# EEPD1, Endonuclease/exonuclease/phosphatase family domain-containing protein 1 in Sus scrofa

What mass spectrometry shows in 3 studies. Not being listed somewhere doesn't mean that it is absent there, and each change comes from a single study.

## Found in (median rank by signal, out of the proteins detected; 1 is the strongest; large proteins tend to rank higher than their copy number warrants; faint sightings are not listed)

pituitary gland: no. 3400 of 6400 (1 study)
longissimus dorsi muscle: no. 3300 of 5100 (1 study)

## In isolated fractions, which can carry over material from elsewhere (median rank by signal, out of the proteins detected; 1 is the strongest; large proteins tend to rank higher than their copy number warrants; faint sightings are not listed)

gastric parietal cells, stimulation-associated vesicles: no. 710 of 2400 (1 study)